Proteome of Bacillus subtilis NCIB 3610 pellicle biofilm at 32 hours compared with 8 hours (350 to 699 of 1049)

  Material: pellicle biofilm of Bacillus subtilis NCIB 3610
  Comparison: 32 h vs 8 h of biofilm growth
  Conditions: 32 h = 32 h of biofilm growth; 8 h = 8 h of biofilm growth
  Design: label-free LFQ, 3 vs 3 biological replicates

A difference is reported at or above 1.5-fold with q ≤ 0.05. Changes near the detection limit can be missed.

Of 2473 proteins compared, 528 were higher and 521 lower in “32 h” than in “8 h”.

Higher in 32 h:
gene	protein	fold_change
ykfA	Probable murein peptide carboxypeptidase	4.5×
licB	Lichenan-specific phosphotransferase enzyme IIB component	4.3×
albA	Antilisterial bacteriocin subtilosin biosynthesis protein AlbA	4.3×
bacG	NADPH-dependent reductase BacG	4.3×
feuA	Iron-uptake system-binding protein	4.2×
yukJ	Uncharacterized protein YukJ	4.2×
tasA	Major biofilm matrix component	4.2×
ureA	Urease subunit gamma	4.2×
ykuU	Putative peroxiredoxin YkuU	4.1×
yhzC	Uncharacterized protein YhzC	4×
ppsB	Plipastatin synthase subunit B	4×
menH	Putative 2-succinyl-6-hydroxy-2,4-cyclohexadiene-1-carboxylate synthase	3.9×
yopS	SPbeta prophage-derived uncharacterized HTH-type transcriptional regulator YopS	3.9×
yhdJ	Uncharacterized N-acetyltransferase YhdJ	3.9×
yjpA	Uncharacterized protein YjpA	3.9×
yknX	Putative efflux system component YknX	3.8×
satA	Streptothricin acetyltransferase A	3.7×
yhaZ	Uncharacterized protein YhaZ	3.7×
ppsC	Plipastatin synthase subunit C	3.7×
ykuV	Thiol-disulfide oxidoreductase YkuV	3.7×
yuaI	Uncharacterized N-acetyltransferase YuaI	3.7×
ybbA	Uncharacterized protein YbbA	3.6×
yknZ	Uncharacterized ABC transporter permease YknZ	3.6×
skfG	Uncharacterized protein SkfG	3.6×
yvlB	Uncharacterized protein YvlB	3.6×
ppsD	Plipastatin synthase subunit D	3.6×
ppsE	Plipastatin synthase subunit E	3.6×
yknY	Uncharacterized ABC transporter ATP-binding protein YknY	3.6×
besA	Ferri-bacillibactin esterase BesA	3.5×
spoVS	Stage V sporulation protein S	3.5×
yfmQ	Uncharacterized protein YfmQ	3.5×
dat	D-alanine aminotransferase	3.5×
vpr	Minor extracellular protease Vpr	3.4×
kdgA	2-dehydro-3-deoxy-phosphogluconate aldolase	3.4×
ahpF	NADH dehydrogenase	3.4×
ylqD	Uncharacterized protein YlqD	3.4×
yqxJ	Uncharacterized protein YqxJ	3.4×
yknW	Membrane protein YknW	3.3×
1	DNA replication protein 1	3.3×
yqiT	Leucine dehydrogenase	3.3×
dhbC	Isochorismate synthase DhbC	3.3×
albE	Antilisterial bacteriocin subtilosin biosynthesis protein AlbE	3.3×
yhbF	Uncharacterized protein YhbF	3.2×
citZ	Citrate synthase 2	3.2×
etfB	Electron transfer flavoprotein subunit beta	3.2×
fhuC	Iron(3+)-hydroxamate import ATP-binding protein FhuC	3.2×
ctaF	Cytochrome c oxidase subunit 4B	3.2×
bglH	Aryl-phospho-beta-D-glucosidase BglH	3.2×
fosB	Metallothiol transferase FosB	3.2×
ytmB	Uncharacterized protein YtmB	3.1×
glvA	Maltose-6'-phosphate glucosidase	3.1×
prpE	Bis(5'-nucleosyl)-tetraphosphatase PrpE [asymmetrical]	3.1×
katA	Vegetative catalase	3.1×
yoaZ	Uncharacterized protease YoaZ	3.1×
spoIID	Stage II sporulation protein D	3.1×
thiF	Sulfur carrier protein ThiS adenylyltransferase	3.1×
ypiF	Uncharacterized protein YpiF	3.1×
msrA	Peptide methionine sulfoxide reductase MsrA	3×
darB	Cyclic di-AMP receptor B	3×
paiA	Spermidine/spermine N(1)-acetyltransferase	3×
thrZ	Threonine--tRNA ligase 2	3×
yxiE	Universal stress protein YxiE	3×
yyaQ	Uncharacterized protein YyaQ	3×
yxeB	Iron(3+)-hydroxamate-binding protein YxeB	3×
ald	Alanine dehydrogenase	3×
mdxE	Maltodextrin-binding protein MdxE	3×
yccK	Uncharacterized oxidoreductase YccK	3×
yceE	Uncharacterized protein YceE	3×
albF	Putative zinc protease AlbF	3×
ppsA	Plipastatin synthase subunit A	3×
RBAM_031990	Nucleotide-binding protein RBAM_031990	3×
acpS	Holo-[acyl-carrier-protein] synthase	2.9×
yqaP	Uncharacterized protein YqaP	2.9×
yxkF	Uncharacterized protein YxkF	2.9×
msmX	Oligosaccharides import ATP-binding protein MsmX	2.9×
ctaC	Cytochrome c oxidase subunit 2	2.9×
yclE	AB hydrolase superfamily protein YclE	2.9×
bioF	8-amino-7-oxononanoate synthase 2	2.9×
opuCB	Glycine betaine/carnitine/choline transport system permease protein OpuCB	2.9×
nfrA1	FMN reductase (NADPH)	2.8×
gucD	Alpha-ketoglutaric semialdehyde dehydrogenase	2.8×
azr	FMN-dependent NADPH-azoreductase	2.8×
padC	Phenolic acid decarboxylase PadC	2.8×
ypmA	Uncharacterized protein YpmA	2.8×
fadB	Probable enoyl-CoA hydratase	2.8×
yknU	Uncharacterized ABC transporter ATP-binding protein YknU	2.8×
paiB	Protease synthase and sporulation protein PAI 2	2.8×
tgl	Protein-glutamine gamma-glutamyltransferase	2.8×
nupN	ABC transporter guanosine-binding protein NupN	2.8×
nupO	Guanosine import ATP-binding protein NupO	2.7×
yhfE	Putative aminopeptidase YhfE	2.7×
degS	Signal transduction histidine-protein kinase/phosphatase DegS	2.7×
gabD	Succinate-semialdehyde dehydrogenase [NADP(+)]	2.7×
ydeJ	Uncharacterized lipoprotein YdeJ	2.7×
ywjB	Uncharacterized protein YwjB	2.7×
yobM	Uncharacterized protein YobM	2.6×
melA	Alpha-galactosidase	2.6×
yjcG	Putative phosphoesterase YjcG	2.6×
ctaA	Heme A synthase	2.6×
yceD	General stress protein 16U	2.6×
yaaN	Uncharacterized protein YaaN	2.6×
oppA	Oligopeptide-binding protein OppA	2.6×
yobK	Immunity protein YobK	2.6×
ccpB	Catabolite control protein B	2.6×
ykuK	Uncharacterized protein YkuK	2.6×
kdgK	2-dehydro-3-deoxygluconokinase	2.6×
thiE	Thiamine-phosphate synthase	2.6×
spoVG	Putative septation protein SpoVG	2.6×
yfmJ	Putative NADP-dependent oxidoreductase YfmJ	2.6×
drm	Phosphopentomutase	2.6×
yneT	Uncharacterized protein YneT	2.6×
ywjA	Uncharacterized ABC transporter ATP-binding protein YwjA	2.5×
bacB	H2HPP isomerase	2.5×
putC	1-pyrroline-5-carboxylate dehydrogenase 2	2.5×
htpG	Chaperone protein HtpG	2.5×
hmp	Flavohemoprotein	2.5×
cccA	Cytochrome c-550	2.5×
yclQ	Petrobactin-binding protein YclQ	2.5×
srtD	Sortase D	2.5×
yvbK	Uncharacterized N-acetyltransferase YvbK	2.5×
ywhB	2-hydroxymuconate tautomerase	2.5×
pepT	Peptidase T	2.5×
folB	Dihydroneopterin aldolase	2.5×
crh	HPr-like protein Crh	2.4×
ywrF	Uncharacterized protein YwrF	2.4×
yvrN	Uncharacterized ABC transporter permease YvrN	2.4×
rapK	Regulatory protein RapK	2.4×
skfH	Thioredoxin-like protein SkfH	2.4×
yktD	Putative S-adenosyl-L-methionine-dependent methyltransferase YktD	2.4×
yceG	Uncharacterized protein YceG	2.4×
bacC	Dihydroanticapsin 7-dehydrogenase	2.4×
yqiS	Probable phosphate butyryltransferase	2.4×
rqcP	RQC P-site tRNA stabilizing factor	2.4×
yfhB	Uncharacterized isomerase YfhB	2.4×
yraA	Putative cysteine protease YraA	2.4×
yqjN	Uncharacterized protein YqjN	2.4×
yfhL	Uncharacterized protein YfhL	2.4×
maa	Probable maltose O-acetyltransferase	2.4×
spo0M	Sporulation-control protein spo0M	2.4×
pepA	Probable cytosol aminopeptidase	2.4×
ydeE	Uncharacterized HTH-type transcriptional regulator YdeE	2.3×
yopA	SPbeta prophage-derived uncharacterized protein YopA	2.3×
yfjP	Putative DNA-3-methyladenine glycosylase YfjP	2.3×
tmcAL	tRNA(Met) cytidine acetate ligase	2.3×
degU	Transcriptional regulatory protein DegU	2.3×
yydI	Probable peptide export ATP-binding protein YydI	2.3×
yoaA	Uncharacterized N-acetyltransferase YoaA	2.3×
ydhJ	Uncharacterized protein YdhJ	2.3×
yfhC	Putative NAD(P)H nitroreductase YfhC	2.3×
RBAM_015500	Putative regulatory protein RBAM_015500	2.3×
yppE	Uncharacterized protein YppE	2.3×
hutU	Urocanate hydratase	2.3×
ythP	Uncharacterized ABC transporter ATP-binding protein YthP	2.3×
glcF	Probable glycolate oxidase iron-sulfur subunit	2.3×
yusU	Uncharacterized protein YusU	2.3×
yqkD	Uncharacterized protein YqkD	2.3×
ytkP	Probable cysteine synthase	2.3×
yktA	UPF0223 protein YktA	2.3×
yhaQ	Uncharacterized ABC transporter ATP-binding protein YhaQ	2.3×
cssS	Sensor histidine kinase CssS	2.3×
yutI	Putative nitrogen fixation protein YutI	2.2×
murF	UDP-N-acetylmuramoyl-tripeptide--D-alanyl-D-alanine ligase	2.2×
yfhM	AB hydrolase superfamily protein YfhM	2.2×
yoqW	Abasic site processing protein YoqW	2.2×
ywqF	UDP-glucose 6-dehydrogenase YwqF	2.2×
ruvB	Holliday junction branch migration complex subunit RuvB	2.2×
yqgV	UPF0045 protein YqgV	2.2×
yrpB	Probable nitronate monooxygenase	2.2×
yokL	SPbeta prophage-derived uncharacterized N-acetyltransferase YokL	2.2×
ydhI	Uncharacterized protein YdhI	2.2×
ytkL	UPF0173 metal-dependent hydrolase YtkL	2.2×
rapA	Response regulator aspartate phosphatase A	2.2×
yvgK	Uncharacterized protein YvgK	2.2×
luxS	S-ribosylhomocysteine lyase	2.2×
yvcJ	Nucleotide-binding protein YvcJ	2.1×

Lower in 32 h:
gene	protein	fold_change
rnpA	Ribonuclease P protein component	3.6×
flhA	Flagellar biosynthesis protein FlhA	3.6×
mdtP	Multidrug transporter protein MdtP	3.5×
miaB	tRNA-2-methylthio-N(6)-dimethylallyladenosine synthase	3.5×
xpt	Xanthine phosphoribosyltransferase	3.5×
dps	General stress protein 20U	3.5×
thiN	Thiamine pyrophosphokinase	3.5×
yitT	UPF0750 membrane protein YitT	3.5×
hit	Protein hit	3.5×
lipA	Lipoyl synthase	3.4×
yqcK	Probable trivalent organoarsenical cleaving enzyme	3.4×
fliH	Probable flagellar assembly protein FliH	3.4×
panE	2-dehydropantoate 2-reductase	3.3×
yqeG	Probable phosphatase YqeG	3.3×
ytcD	Uncharacterized HTH-type transcriptional regulator YtcD	3.3×
leuD	3-isopropylmalate dehydratase small subunit	3.3×
speH	S-adenosylmethionine decarboxylase proenzyme	3.3×
ytnM	Probable membrane transporter protein YtnM	3.3×
carB	Carbamoyl phosphate synthase arginine-specific large chain	3.2×
nupG	Purine nucleoside transport protein NupG	3.2×
ycgA	Uncharacterized protein YcgA	3.2×
rnc	Ribonuclease 3	3.2×
nhaX	Stress response protein NhaX	3.2×
purT	Formate-dependent phosphoribosylglycinamide formyltransferase	3.2×
gsiB	Glucose starvation-inducible protein B	3.1×
racE	Glutamate racemase 1	3.1×
mcsA	Protein-arginine kinase activator protein	3.1×
yjcD	Putative ATP-dependent DNA helicase YjcD	3.1×
iolD	3D-(3,5/4)-trihydroxycyclohexane-1,2-dione hydrolase	3.1×
yhcG	Uncharacterized ABC transporter ATP-binding protein YhcG	3.1×
scmL	S-(2-succino)cysteine N-acetyltransferase	3.1×
parC	DNA topoisomerase 4 subunit A	3×
lutB	Lactate utilization protein B	3×
sat	Sulfate adenylyltransferase	3×
sunI	Sublancin immunity protein sunI	3×
hemZ	Oxygen-independent coproporphyrinogen-III oxidase-like protein HemZ	3×
ydaP	Putative thiamine pyrophosphate-containing protein YdaP	3×
lytA	Membrane-bound protein LytA	3×
yonS	SPbeta prophage-derived uncharacterized lipoprotein YonS	3×
argB	Acetylglutamate kinase	3×
yodF	Uncharacterized symporter YodF	3×
ygaD	Putative multidrug export ATP-binding/permease protein YgaD	3×
yxaI	Uncharacterized protein YxaI	2.9×
fliM	Flagellar motor switch protein FliM	2.9×
fabD	Malonyl CoA-acyl carrier protein transacylase	2.9×
tcyJ	L-cystine-binding protein TcyJ	2.9×
tcyB	L-cystine transport system permease protein TcyB	2.9×
yurQ	Uncharacterized protein YurQ	2.9×
tagV	Polyisoprenyl-teichoic acid--peptidoglycan teichoic acid transferase TagV	2.9×
lytT	Sensory transduction protein LytT	2.9×
murAA	UDP-N-acetylglucosamine 1-carboxyvinyltransferase 1	2.9×
fliG	Flagellar motor switch protein FliG	2.9×
ywdI	Uncharacterized protein YwdI	2.9×
yhaO	Uncharacterized metallophosphoesterase YhaO	2.9×
sftA	DNA translocase SftA	2.9×
purC	Phosphoribosylaminoimidazole-succinocarboxamide synthase	2.9×
ylbF	Regulatory protein YlbF	2.8×
ytqA	Uncharacterized protein YtqA	2.8×
yhdN	Aldo-keto reductase YhdN	2.8×
yxkI	Putative membrane metalloprotease YxkI	2.8×
yugI	General stress protein 13	2.8×
nth	Endonuclease III	2.8×
phoH	PhoH-like protein	2.8×
yocK	General stress protein 16O	2.8×
ytlC	Uncharacterized ABC transporter ATP-binding protein YtlC	2.8×
leuC	3-isopropylmalate dehydratase large subunit	2.8×
cspB	Cold shock protein CspB	2.8×
ydaD	General stress protein 39	2.8×
pyrB	Aspartate carbamoyltransferase catalytic subunit	2.8×
yukE	Protein YukE	2.8×
fadR	Fatty acid metabolism regulator protein	2.7×
rbfA	Ribosome-binding factor A	2.7×
fliF	Flagellar M-ring protein	2.7×
proI	Pyrroline-5-carboxylate reductase 2	2.7×
yfjO	Uncharacterized RNA methyltransferase YfjO	2.7×
cysI	Sulfite reductase [NADPH] hemoprotein beta-component	2.7×
tlpC	Methyl-accepting chemotaxis protein TlpC	2.7×
dabA	Probable inorganic carbon transporter subunit DabA	2.7×
tcyP	L-cystine uptake protein TcyP	2.7×
sigM	ECF RNA polymerase sigma factor SigM	2.7×
holB	DNA polymerase III subunit delta'	2.6×
mrnC	Mini-ribonuclease 3	2.6×
sigB	RNA polymerase sigma-B factor	2.6×
ssuC	Putative aliphatic sulfonates transport permease protein SsuC	2.6×
argF	Ornithine carbamoyltransferase	2.6×
yfkM	General stress protein 18	2.6×
pabA	Aminodeoxychorismate/anthranilate synthase component 2	2.6×
nrdF	Ribonucleoside-diphosphate reductase subunit beta	2.6×
nrdI	Protein NrdI	2.6×
acpP	Acyl carrier protein	2.6×
yoeB	Uncharacterized protein YoeB	2.6×
cmoO	N-acetyl-S-alkylcysteine monooxygenase	2.6×
yvdC	Uncharacterized protein YvdC	2.6×
ybgG	Homocysteine S-methyltransferase YbgG	2.6×
ytnA	Uncharacterized amino acid permease YtnA	2.5×
ynbB	Uncharacterized protein YnbB	2.5×
ggaB	Minor teichoic acid biosynthesis protein GgaB	2.5×
yqeI	Probable RNA-binding protein YqeI	2.5×
yyzM	Uncharacterized protein YyzM	2.5×
argG	Argininosuccinate synthase	2.5×
yfjT	Uncharacterized protein YfjT	2.5×
tcyA	L-cystine-binding protein TcyA	2.5×
dacA	D-alanyl-D-alanine carboxypeptidase DacA	2.5×
yerO	Uncharacterized HTH-type transcriptional regulator YerO	2.5×
rsbX	Phosphoserine phosphatase RsbX	2.5×
ytpB	Tetraprenyl-beta-curcumene synthase	2.5×
yvqK	Corrinoid adenosyltransferase	2.5×
ispH	4-hydroxy-3-methylbut-2-enyl diphosphate reductase	2.4×
glcK	Glucokinase	2.4×
cysH	Adenosine 5'-phosphosulfate reductase 1	2.4×
tcyC	L-cystine import ATP-binding protein TcyC	2.4×
rsbW	Serine-protein kinase RsbW	2.4×
ctc	General stress protein Ctc	2.4×
mprF	Phosphatidylglycerol lysyltransferase	2.4×
guaA	GMP synthase [glutamine-hydrolyzing]	2.4×
yxeM	Probable amino-acid-binding protein YxeM	2.4×
trpD	Anthranilate phosphoribosyltransferase	2.4×
hslO	33 kDa chaperonin	2.4×
catD	Putative oxidoreductase CatD	2.4×
ybfF	Uncharacterized protein YbfF	2.4×
dynA	Dynamin-like protein A	2.4×
gntZ	6-phosphogluconate dehydrogenase, NAD(+)-dependent, decarboxylating	2.3×
yqeH	Uncharacterized protein YqeH	2.3×
alsT	Amino-acid carrier protein AlsT	2.3×
nin	DNA-entry nuclease inhibitor	2.3×
cggR	Central glycolytic genes regulator	2.3×
yxeO	Probable amino-acid import ATP-binding protein YxeO	2.3×
scmK	N-acetyl-S-(2-succino)cysteine monooxygenase	2.3×
menF	Isochorismate synthase MenF	2.3×
ykhA	Uncharacterized acyl-CoA thioester hydrolase YkhA	2.3×
yjbL	UPF0738 protein YjbL	2.3×
yxiG	Uncharacterized protein YxiG	2.3×
ytbE	Uncharacterized oxidoreductase YtbE	2.3×
cheR	Chemotaxis protein methyltransferase	2.3×
lytE	Probable peptidoglycan endopeptidase LytE	2.3×
tagG	Teichoic acid translocation permease protein TagG	2.3×
rimI	Putative [ribosomal protein bS18]-alanine N-acetyltransferase	2.3×
rpoE	DNA-directed RNA polymerase subunit delta	2.3×
yheB	UPF0754 membrane protein YheB	2.3×
rpsU	Small ribosomal subunit protein bS21	2.3×
murD	UDP-N-acetylmuramoylalanine--D-glutamate ligase	2.3×
ywgA	Uncharacterized protein YwgA	2.3×
yoaD	Putative 2-hydroxyacid dehydrogenase YoaD	2.3×
ycgL	Uncharacterized protein YcgL	2.3×
rpmH	Large ribosomal subunit protein bL34	2.3×
menG	Demethylmenaquinone methyltransferase	2.2×
accB	Biotin carboxyl carrier protein of acetyl-CoA carboxylase	2.2×
trpA	Tryptophan synthase alpha chain	2.2×
yokF	SPbeta prophage-derived endonuclease YokF	2.2×
yjbC	Putative acetyltransferase YjbC	2.2×
ywqB	Uncharacterized protein YwqB	2.2×
yrzB	UPF0473 protein YrzB	2.2×
yutK	Uncharacterized transporter YutK	2.2×
birA	Bifunctional ligase/repressor BirA	2.2×
azoR1	FMN-dependent NADH:quinone oxidoreductase 1	2.2×
ysoA	TPR repeat-containing protein YsoA	2.2×
rsmE	Ribosomal RNA small subunit methyltransferase E	2.2×
kipR	HTH-type transcriptional regulator KipR	2.2×
nrdE	Ribonucleoside-diphosphate reductase subunit alpha	2.2×
lipL	Octanoyl-[GcvH]:protein N-octanoyltransferase	2.2×
ackA	Acetate kinase	2.2×
yjoA	Uncharacterized protein YjoA	2.2×
sdhB	Succinate dehydrogenase iron-sulfur subunit	2.2×
thiI	Probable tRNA sulfurtransferase	2.2×
yaaT	Stage 0 sporulation protein YaaT	2.2×
fabHA	Beta-ketoacyl-[acyl-carrier-protein] synthase III 1	2.2×
ytlQ	Uncharacterized protein YtlQ	2.1×
lytS	Sensor protein LytS	2.1×
rsgA	Small ribosomal subunit biogenesis GTPase RsgA	2.1×
tagH	Teichoic acids export ATP-binding protein TagH	2.1×
asnB	Asparagine synthetase [glutamine-hydrolyzing] 1	2.1×
yflK	Uncharacterized protein YflK	2.1×
iolB	5-deoxy-glucuronate isomerase	2.1×
dbpA	ATP-dependent RNA helicase DbpA	2.1×
bshA	N-acetyl-alpha-D-glucosaminyl L-malate synthase	2.1×